Title: Saccharomyces cerevisiae Phosphoribosylglycinamide formyltransferase (ADE8)

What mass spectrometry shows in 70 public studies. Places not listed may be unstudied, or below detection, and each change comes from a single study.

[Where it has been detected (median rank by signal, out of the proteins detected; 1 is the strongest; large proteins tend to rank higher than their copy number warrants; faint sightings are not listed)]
- cultured cells	#1200 of 3300 (68 studies, middle half 890 to 1400)

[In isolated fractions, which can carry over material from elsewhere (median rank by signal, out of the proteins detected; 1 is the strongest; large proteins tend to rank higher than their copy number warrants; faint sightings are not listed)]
- cultured cells, soluble fraction	#660 of 2700 (1 study)
- cultured cells, cytosol	#740 of 2600 (1 study)

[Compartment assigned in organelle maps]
- cytosol	yeast cells

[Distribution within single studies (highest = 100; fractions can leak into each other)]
- fractions of cultured cells: cytosol 100, 3,000 g pellet 20, 6,000 g pellet 16, 1,000 g pellet 16, down to 24,000 g pellet 13

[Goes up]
- Hsf1 depletion with Msn2/Msn4 deletion vs wild type, at 42 °C for 60 min [Saccharomyces cerevisiae cells]: 1.5x (n=3)
- desiccated and rehydrated soluble fraction vs total lysate [clarified lysate of Saccharomyces cerevisiae BY4742 cells from log-phase culture]: 1.9x (n=3)

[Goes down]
- ethanol vs glucose as carbon source, wild type [Saccharomyces cerevisiae cells]: 1.6x (n=4)

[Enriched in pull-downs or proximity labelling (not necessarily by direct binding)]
- eGFP-Atg8 pull-down vs untagged control [anti-GFP pull-downs from rapamycin-treated Saccharomyces cerevisiae cells]: 2.2x (n=4)

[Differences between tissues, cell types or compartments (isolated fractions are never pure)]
- Elo3-isolated ER membranes vs whole cell lysate [Saccharomyces cerevisiae cells expressing Elo3 bait grown in SCD complete medium]: 14x lower (n=3)
- Rtn1-isolated ER membranes vs whole cell lysate [Saccharomyces cerevisiae cells expressing Rtn1 bait grown in SCD complete medium]: 6.2x lower (n=3)